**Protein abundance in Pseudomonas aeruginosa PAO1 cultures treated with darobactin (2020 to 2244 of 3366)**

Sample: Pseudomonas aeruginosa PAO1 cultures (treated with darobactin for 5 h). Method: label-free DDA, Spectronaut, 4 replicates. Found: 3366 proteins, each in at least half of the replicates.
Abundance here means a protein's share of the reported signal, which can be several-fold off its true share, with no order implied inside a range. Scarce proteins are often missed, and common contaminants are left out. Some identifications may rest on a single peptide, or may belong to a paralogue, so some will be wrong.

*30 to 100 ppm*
gene	protein id	protein name
acyP	Q9I504	Acylphosphatase
algQ	P15275	Transcriptional regulatory protein AlgQ
aotM	G3XCZ5	Histidine/lysine/arginine/ornithine transport system permease protein HisM
atuB	Q9HZW0	Peroxisomal trans-2-enoyl-CoA reductase
bauD	Q9I703	Probable GABA permease
bolA	Q9I584	Morphogene protein BolA
ccoP2	Q9I3G2	Cbb3-type cytochrome c oxidase subunit
cheY	Q51455	Chemotaxis protein CheY
cheZ	Q51434	Protein phosphatase CheZ
cyaY	Q9HTS5	Iron-sulfur cluster assembly protein CyaY
dgcP	Q9HT84	Diguanylate cyclase DgcP
eutB	Q9HX03	Ethanolamine ammonia-lyase large subunit
fadH1	Q9HZB6	2,4-dienoyl-CoA reductase FadH1
flgG	Q9I4P7	Flagellar basal-body rod protein FlgG
flgH	Q9I4P6	Flagellar L-ring protein
fliS	Q9I4N6	Flagellar secretion chaperone FliSB
folE1	Q9HYG8	GTP cyclohydrolase 1 1
folX	Q9HYG7	Dihydroneopterin triphosphate 2'-epimerase
fruK	Q9HY56	Phosphofructokinase
ftsL	Q9HVZ6	Cell division protein FtsL
ftsQ	G3XDA7	Cell division protein FtsQ
ftsW	Q9HW00	Probable peptidoglycan glycosyltransferase FtsW
gltR	G3XCY6	Transcriptional regulatory protein GltR
grx	Q9HU55	Glutaredoxin
hcpA	Q9HI36	Major exported protein
hmuV	O68877	Hemin import ATP-binding protein HmuV
hprA	Q9HVG5	Glycerate dehydrogenase
ihfB	Q51473	Integration host factor subunit beta
leuC	Q9HZA3	3-isopropylmalate dehydratase large subunit
lldA	Q9I197	L-lactate dehydrogenase
lpxH	Q9I2V0	UDP-2,3-diacylglucosamine hydrolase
mcpA	Q9I6V2	Methyl-accepting chemotaxis protein McpA
metR	Q9HY39	HTH-type transcriptional regulator MetR
mnmC	Q9HYF0	tRNA 5-methylaminomethyl-2-thiouridine biosynthesis bifunctional protein MnmC
motA	Q9HUL1	Chemotaxis protein MotA
motB	Q9HUL2	Chemotaxis protein MotB
motC	G3XD73	MotC
nirF	Q51480	Protein NirF
nudC	O86062	NAD-capped RNA hydrolase NudC
PA0015	Q9I7B1	TPR repeat-containing protein PA0015
PA0027	Q9I7A3	PpiC domain-containing protein
PA0065	Q9I767	5'-nucleotidase
PA0115	Q9I717	N-acetyltransferase domain-containing protein
PA0148	Q9I6Y4	Adenine deaminase
PA0159	Q9I6X3	Probable transcriptional regulator
PA0168	Q9I6W4	Thymidylate synthase
PA0182	Q9I6V0	Probable short-chain dehydrogenase
PA0268	Q9I6M2	Probable transcriptional regulator
PA0269	Q9I6M1	Carboxymuconolactone decarboxylase-like domain-containing protein
PA0285	Q9I6K5	EAL domain-containing protein
PA0308	Q9I6I3	Serine aminopeptidase S33 domain-containing protein
PA0386	Q9I6A9	Heme chaperone HemW
PA0458	Q9I660	Probable major facilitator superfamily (MFS) transporter
PA0460	Q9I658	DUF2780 domain-containing protein
PA0495	Q9I623	Carboxyltransferase domain-containing protein
PA0658	Q9I5R3	Probable short-chain dehydrogenase
PA0735	Q9I5J4	DUF4824 family protein
PA0805	Q9I5D3	DUF3509 domain-containing protein
PA0920	Q9I537	Phosphatidylglycerol lysyltransferase
PA1016	Q9I4V7	Thiolase C-terminal domain-containing protein
PA1024	Q9I4V0	NADH:quinone reductase
PA1140	Q9I4J5	Cupin type-2 domain-containing protein
PA1160	Q9I4H7	Uncharacterized protein
PA1217	Q9I4C1	2-isopropylmalate synthase
PA1222	Q9I4B6	Membrane-bound lytic murein transglycosylase A
PA1285	Q9I459	Probable transcriptional regulator
PA1429	Q9I3R5	Probable cation-transporting P-type ATPase
PA1490	Q9I3M2	Probable transcriptional regulator
PA1509	Q9I3K3	Tle cognate immunity protein 4 C-terminal domain-containing protein
PA1517	Q9I3J6	NodB homology domain-containing protein
PA1518	Q9I3J5	5-hydroxyisourate hydrolase
PA1760	Q9I2X9	Probable transcriptional regulator
PA1857	Q9I2N8	DUF808 domain-containing protein
PA1995	Q9I2B4	MmcQ/YjbR family DNA-binding protein
PA2047	Q9I268	Probable transcriptional regulator
PA2223	Q9I1P6	Pesticin C-terminal domain-containing protein
PA2403	Q9I178	PepSY domain-containing protein
PA2463	Q9I119	POTRA domain-containing protein
PA2531	Q9I0V2	Probable aminotransferase
PA2535	Q9I0U9	Probable oxidoreductase
PA2550	Q9I0T4	Probable acyl-CoA dehydrogenase
PA2559	Q9I0S5	DUF4946 domain-containing protein
PA2562	Q9I0S3	RcnB family protein
PA2660	Q9I0H8	Patatin-like phospholipase family protein
PA2691	Q9I0F1	FAD/NAD(P)-binding domain-containing protein
PA2692	Q9I0F0	Probable transcriptional regulator
PA2793	Q9I050	Lipoprotein
PA2799	Q9I044	PilZ domain-containing protein
PA2821	Q9I022	Probable glutathione S-transferase
PA2822	Q9I021	GAF domain-containing protein
PA2857	Q9HZY7	Probable ATP-binding component of ABC transporter
PA2858	Q9HZY6	ABC3 transporter permease protein domain-containing protein
PA2875	Q9HZX1	AAA family ATPase
PA2877	Q9HZX0	Probable transcriptional regulator
PA2897	Q9HZV0	Probable transcriptional regulator
PA2920	Q9HZS7	Probable chemotaxis transducer
PA2954	Q9HZP4	DUF1285 domain-containing protein
PA2993	Q9HZL2	FAD:protein FMN transferase
PA3010	Q9HZJ6	PasA protein
PA3055	Q9HZF3	XRE family transcriptional regulator
PA3073	Q9HZD5	VWFA domain-containing protein
PA3204	Q9HZ36	Probable two-component response regulator
PA3226	Q9HZ14	Probable hydrolase
PA3273	Q9HYW8	Transcriptional regulator
PA3285	Q9HYV8	Probable sigma-70 factor, ECF subfamily
PA3352	Q9HYP4	Flagellar protein FlgN
PA3409	Q9HYJ6	Probable transmembrane sensor
PA3427	Q9HYH8	Probable short-chain dehydrogenase
PA3470	Q9HYD6	Nudix hydrolase domain-containing protein
PA3618	Q9HY10	Nicotinamide-nucleotide amidohydrolase PncC
PA3694	Q9HXU6	Lipoprotein
PA3727	Q9HXR5	phospholipase D
PA3844	Q9HXG2	GST N-terminal domain-containing protein
PA3850	Q9HXF6	DUF1963 domain-containing protein
PA3859	Q9HXE7	Carboxylesterase
PA3881	Q9HXD1	Multidrug transporter
PA3883	Q9HXC9	Probable short-chain dehydrogenase
PA3934	Q9HX82	Oligopeptide transporter, OPT family
PA3950	Q9HX66	Probable ATP-dependent RNA helicase
PA3958	Q9HX58	Endonuclease/exonuclease/phosphatase domain-containing protein
PA4090	Q9HWT8	DUF2218 domain-containing protein
PA4157	Q9HWM4	Probable transcriptional regulator
PA4185	Q9HWJ6	Probable transcriptional regulator
PA4200	Q9HWI1	Metallo-beta-lactamase domain-containing protein
PA4233	Q9HWG1	Probable major facilitator superfamily (MFS) transporter
PA4318	Q9HW83	RDD domain-containing protein
PA4323	Q9HW78	DUF58 domain-containing protein
PA4399	Q9HW07	Corrinoid adenosyltransferase
PA4478	Q9HVU3	dTTP/UTP pyrophosphatase
PA4486	Q9HVT5	Carboxymuconolactone decarboxylase-like domain-containing protein
PA4487	Q9HVT4	DUF2135 domain-containing protein
PA4497	Q9HVS4	Tripeptide-binding protein
PA4520	Q9HVQ2	Probable chemotaxis transducer
PA4521	G3XD69	AmpE protein
PA4543	P33663	Purine nucleoside phosphorylase PA4543
PA4583	Q9HVK1	3'-phosphate/5'-hydroxy nucleic acid ligase
PA4591	Q9HVJ5	RND efflux pump membrane fusion protein barrel-sandwich domain-containing protein
PA4611	Q9HVH9	DUF465 domain-containing protein
PA4685	Q9HVB0	Chromosome partitioning protein
PA4766	O68561	UPF0125 protein PA4766
PA4830	Q9HUY0	Thioesterase domain-containing protein
PA4843	Q9HUW7	diguanylate cyclase
PA4887	Q9HUS6	Probable major facilitator superfamily (MFS) transporter
PA4968	Q9HUJ7	Esterase
PA5074	Q9HUA9	Probable ATP-binding component of ABC transporter
PA5114	Q9HU70	DUF2339 domain-containing protein
PA5208	Q9HTY2	TIGR00153 family protein
PA5236	Q9HTV4	Probable aromatic hydrocarbon reductase
PA5281	Q9HTS3	Probable hydrolase
PA5404	Q9HTG0	Transmembrane protein
PA5464	Q9HTA6	DUF4105 domain-containing protein
pcaR	Q9I6X7	Transcriptional regulator PcaR
pdxB	Q9I3W9	Erythronate-4-phosphate dehydrogenase
phaC1	G3XCV5	Poly(3-hydroxyalkanoic acid) synthase 1
phnB	P09786	Anthranilate synthase component 2, pyocyanine specific
pilV	G3XD84	Type 4 fimbrial biogenesis protein PilV
pscJ	Q9I314	Lipoprotein
pstA	Q9HTJ5	Phosphate transport system permease protein PstA
pstC	G3XD02	Membrane protein component of ABC phosphate transporter
pxpA1	Q9I626	5-oxoprolinase subunit A 1
rep	Q9HTQ8	ATP-dependent DNA helicase Rep
rnpA	Q9HT05	Ribonuclease P protein component
ruvC	Q51424	Crossover junction endodeoxyribonuclease RuvC
sbcC	Q9HWB8	Nuclease SbcCD subunit C
selA	Q9HV01	L-seryl-tRNA(Sec) selenium transferase
ssuB1	Q9HYG4	Aliphatic sulfonates import ATP-binding protein SsuB 1
tonB3	Q9I698	TonB3
tpm	Q9I011	Thiopurine S-methyltransferase
tsaC	Q9I7A5	Threonylcarbamoyl-AMP synthase
tse5	Q9I0F4	Toxin protein Tse5
ubiJ	Q9HUB9	Ubiquinone biosynthesis accessory factor UbiJ
wspE	Q9HXT7	histidine kinase
xcpR	Q00512	Type II secretion system protein E
xcpZ	P25061	Type II secretion system protein M
xseA	Q9HXL8	Exodeoxyribonuclease 7 large subunit

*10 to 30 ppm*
symbol	accession	protein
aroK	P34003	Shikimate kinase
bioB	Q9I618	Biotin synthase
cca	Q9I5V3	Multifunctional CCA protein
cheB2	Q9I6V9	Protein-glutamate methylesterase/protein-glutamine glutaminase 2
cobI	Q9HZU3	Precorrin-2 C(20)-methyltransferase
hpcD	Q9HWQ6	5-carboxymethyl-2-hydroxymuconate isomerase
mltF	Q9HXN1	Membrane-bound lytic murein transglycosylase F
nirS	P24474	Nitrite reductase
nosZ	Q9HYL2	Nitrous-oxide reductase
nuoH	Q9I0J5	NADH-quinone oxidoreductase subunit H
PA0312	Q9I6H9	Uncharacterized protein
PA0359	Q9I6D5	Multidrug transporter
PA0467	Q9I651	GST N-terminal domain-containing protein
PA0533	Q9I603	Probable transcriptional regulator
PA0541	Q9I5Z5	Cytochrome c
PA0634	G3XD68	Phage tail assembly chaperone
PA1030	Q9I4U4	RES domain-containing protein
PA1035	Q9I4T9	Water stress and hypersensitive response domain-containing protein
PA1164	Q9I4H3	THIF-type NAD/FAD binding fold domain-containing protein
PA1433	Q9I3R4	EAL domain-containing protein
PA1593	Q9I3C8	Thioesterase domain-containing protein
PA1852	Q9I2P3	DUF3509 domain-containing protein
PA1874	Q9I2M3	Bacterial Ig domain-containing protein
PA2020	G3XCU9	Probable transcriptional regulator
PA2264	Q9I1K9	Gluconate 2-dehydrogenase subunit 3 family protein
PA2503	Q9I0X9	SMI1/KNR4 family protein
PA2720	Q9I0C2	Uncharacterized protein
PA2797	Q9I046	STAS domain-containing protein
PA3003	Q9HZK2	Peptidoglycan-binding protein CsiV
PA3301	Q9HYU2	Serine aminopeptidase S33 domain-containing protein
PA3672	Q9HXW8	Probable ATP-binding component of ABC transporter
PA3676	Q9HXW4	Probable Resistance-Nodulation-Cell Division (RND) efflux transporter
PA3785	Q9HXL0	Copper chaperone PCu(A)C
PA4171	Q9HWL0	Probable protease
PA4604	Q9HVI5	CobW C-terminal domain-containing protein
PA5362	Q9HTJ8	HlyC/CorC family transporter
PA5456	Q9HTB4	Glycosyltransferase
PA5459	Q9HTB1	Methyltransferase type 11 domain-containing protein
PA5509	Q9HT64	N-formylglutamate amidohydrolase
PA5545	Q9HT29	C4-dicarboxylate ABC transporter
pheC	Q01269	Cyclohexadienyl dehydratase
phnC1	Q9HYT0	Phosphonates import ATP-binding protein PhnC 1
phoB	P23620	Phosphate regulon transcriptional regulatory protein PhoB
pslF	Q9I1N3	PslF
pslI	Q9I1N0	PslI
sbp	Q9I6K7	Sulfate-binding protein
smc	Q9I3I6	Chromosome partition protein Smc
thiE	Q9HX40	Thiamine-phosphate synthase
tmk	Q9HZN8	Thymidylate kinase
tsi3	Q9HYC4	Immune protein Tsi3